## Uncharacterized protein (5573319), Aedes aegypti [Q16T24]

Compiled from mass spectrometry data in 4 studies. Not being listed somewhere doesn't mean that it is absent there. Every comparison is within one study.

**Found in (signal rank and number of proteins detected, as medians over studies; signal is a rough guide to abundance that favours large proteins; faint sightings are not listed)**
* midgut — rank 61 of 2900 (1 study)
* Aag-2 cells — rank 140 of 1400 (1 study)
* Aag-2 cells (Aedes aegypti with Chikungunya virus) — rank 140 of 1300 (1 study)
* larva — rank 250 of 860 (1 study)
* testis (Aedes aegypti with Wolbachia pipientis) — rank 480 of 2400 (1 study)
* embryo (Aedes aegypti with Wolbachia pipientis) — rank 380 of 1000 (1 study)